**Lipid composition of adipose tissue from control C57BL/6 mice (1 to 201 of 403)**

Adipose tissue was taken from male-or-female C57BL/6 mice given plain drinking water for 12 days starting at 8 weeks of age. They served as controls in a study of how metformin, the first-line type 2 diabetes drug, alters lipid metabolism in different tissues. Mice were fasted for 5 hours before collection, and lipids were extracted and profiled by liquid chromatography–high-resolution mass spectrometry. The study does not state which fat depot was sampled.

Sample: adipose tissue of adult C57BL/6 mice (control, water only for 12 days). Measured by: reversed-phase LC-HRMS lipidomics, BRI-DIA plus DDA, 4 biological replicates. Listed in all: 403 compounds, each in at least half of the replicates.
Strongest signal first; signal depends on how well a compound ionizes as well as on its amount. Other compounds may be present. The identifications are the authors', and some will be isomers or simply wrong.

  TG 16:0_18:2_18:2
  TG 16:1_18:2_18:2
  TG 16:1_18:1_18:1
  TG 18:1_18:2_18:3
  TG 18:1_18:2_18:2
  TG 16:0_18:1_18:1
  TG 18:1_18:1_18:2
  TG 16:1_16:1_18:2
  TG 16:0_16:1_18:2
  TG 18:0_18:1_18:1
  TG 18:1_18:1_18:1
  TG 16:0_16:1_18:1
  TG 18:2_18:2_18:3
  TG 16:1_18:2_18:3
  TG 14:0_16:1_18:2
  TG 16:0_18:0_18:1
  TG 14:0_18:2_18:3
  TG 16:0_16:0_18:1
  TG 14:0_16:1_18:1
  TG 16:1_18:2_20:5
  PC 18:0_18:2
  TG 17:0_18:1_18:2
  TG 12:0_18:2_18:2
  TG 16:0_18:1_19:1
  TG 18:1_18:1_20:1
  TG 16:1_18:2_22:6
  TG 18:0_18:1_20:1
  TG 14:0_16:1_22:6
  TG 16:0_18:2_22:6
  TG 15:0_18:1_18:2
  TG 16:0_17:1_18:1
  TG 18:0_18:0_18:1
  TG 17:1_18:1_18:2
  TG 10:0_18:1_18:2
  DG 18:1_18:2
  PC 16:0_18:2
  TG 16:0_18:1_22:6
  TG 12:0_16:0_18:2
  TG 19:0_18:1_18:2
  TG 14:0_16:0_18:1
  DG 16:0_18:2
  TG 18:1_18:2_22:6
  TG 16:0_18:2_16:4
  TG 15:0_18:2_18:2
  TG 18:1_20:1_18:2
  TG 18:2_18:2_22:6
  TG 18:0_18:1_19:1
  TG 16:0_17:0_18:1
  TG 18:1_20:1_20:1
  PC 34:1
  DG 18:1_18:1
  TG 10:0_16:0_18:2
  TG 18:1_18:1_22:6
  TG 17:1_18:2_18:2
  TG 16:0_16:0_22:6
  TG 18:1_19:1_18:2
  PC 36:1
  PC 36:3
  TG 16:0_19:0_18:1
  TG 15:0_16:0_18:2
  DG 16:0_18:1
  TG 15:0_16:1_18:2
  TG 12:0_18:2_18:3
  TG 14:0_16:0_16:1
  TG 16:0_18:1_24:1
  TG 15:0_18:2_18:3
  DG 18:2_18:2
  PC 18:0_20:4
  TG 16:1_18:3_22:6
  TG 15:0_16:0_18:1
  SM 34:1;O2
  TG 18:1_18:2_21:2
  TG 10:0_18:2_18:2
  TG 8:0_16:0_18:2
  PC 16:0_16:0
  TG 18:2_18:3_22:6
  DG 16:1_18:2
  TG 16:0_18:1_23:1
  TG 15:1_16:1_18:2
  TG 18:1_18:1_24:1
  TG 18:1_19:1_20:1
  TG 18:3_18:3_18:3
  TG 8:0_18:1_18:2
  PC 36:4
  TG 18:1_24:1_18:2
  TG 18:1_22:1_18:2
  TG 18:2_16:3_18:3
  TG 10:0_16:0_18:1
  SM 42:2;2O
  TG 18:0_20:0_18:1
  TG 18:0_18:1_22:6
  TG 17:1_18:2_18:3
  TG 16:0_18:0_22:6
  TG 18:0_19:0_18:1
  TG 15:2_18:2_18:2
  TG 18:1_18:1_23:1
  TG 18:1_18:2_22:4
  TG 8:0_16:0_18:1
  TG 24:0_18:1_18:1
  TG 11:0_18:1_18:2
  TG 16:1_18:2_16:4
  TG 18:1_18:2_19:2
  PC 18:0_22:6
  TG 19:1_18:2_18:2
  TG 15:0_16:1_22:6
  TG 15:0_18:2_22:6
  PC 18:1_20:4
  TG 16:1_15:2_18:2
  DG 16:0_16:1
  TG 17:1_19:1_17:2
  TG 14:0_15:0_18:2
  SM 36:1;O2
  TG 19:0_18:1_18:1
  TG 23:0_18:1_18:1
  SM 40:1;2O
  PC 18:0_20:3
  PC 32:1
  PC 17:0_18:2
  TG 18:1_21:1_18:2
  TG 16:0_24:0_18:1
  TG 9:0_18:1_18:2
  TG 18:1_23:1_18:2
  PC 38:6
  TG 11:0_16:0_18:2
  SM 42:1;2O
  SM 41:1;2O
  TG 9:0_16:0_18:2
  DG 18:2_18:3
  TG 11:0_18:1_18:3
  TG 16:1_22:6_22:6
  DG 16:0_22:6
  DG 14:0_18:2
  PE O-16:1_22:6
  TG 10:0_18:2_18:3
  TG 18:1_18:1_26:1
  TG 15:0_16:0_16:1
  TG 8:0_18:2_18:2
  DG 18:0_18:1
  SM 18:1;O2/20:0
  PC 16:0_18:0
  PC 15:1_20:4
  TG 24:1_18:2_18:2
  SM 42:3;2O
  PE 18:0_18:2
  DG 16:0_16:0
  TG 14:0_16:0_16:0
  TG 19:1_18:2_18:3
  PE 18:0_20:4
  TG 18:1_20:4_22:5
  DG 16:0_22:5
  TG 18:2_20:4_22:5
  TG 25:0_18:1_18:2
  TG 15:2_18:2_18:3
  PC 19:0_18:2
  LPC 18:0
  DG 18:2_20:1
  TG 18:1_18:2_26:1
  PE O-16:1_20:4
  TG 9:0_18:2_18:2
  TG 18:0_18:0_22:6
  PI 18:0_20:4
  TG 18:2_22:6_22:6
  TG 20:1_18:2_22:6
  TG 10:0_16:0_22:6
  TG 16:0_22:6_22:6
  TG 26:0_18:1_18:1
  PC 18:0_20:2
  PS 18:0_22:6
  TG 9:0_16:0_18:1
  LPC 16:0
  SM 40:2;2O
  TG 8:0_14:0_18:0
  CoQ9
  DG 16:1_22:6
  TG 14:0_14:0_16:0
  SM 34:0;O2
  SM 18:2;O2/23:0
  PC 35:1
  TG 11:0_16:0_22:6
  TG 18:1_25:1_18:2
  TG 18:1_20:1_22:6
  PC 16:1_18:2
  DG 18:1_20:3
  PE 18:0_22:6
  PC 18:1_22:6
  TG 18:0_24:0_18:1
  PE 18:1_18:2
  TG 12:0_14:0_16:0
  TG 25:0_18:1_18:1
  TG 17:0_18:1_20:4
  TG 15:0_16:0_18:0
  DG 18:1_20:1
  DG 17:1_18:2
  TG 16:0_25:0_18:1
  TG 16:0_18:1_22:6;O
  PE 16:0_22:6
  PE 16:0_18:2
  PC 33:1
  DG 18:2_22:6
  DG 15:0_18:2
  PE O-18:1_20:4

Triacylglycerols dominate, as expected for the lipid-droplet-filled cells of fat tissue. The leading species carry palmitic (16:0), palmitoleic (16:1), oleic (18:1) and linoleic (18:2) acyl chains, and diacylglycerols and phosphatidylcholines such as PC 18:0_18:2 are the main non-storage lipids near the top. Chain assignments for low-ranked triacylglycerols with unusual odd or very long chains are less certain than those of the abundant species.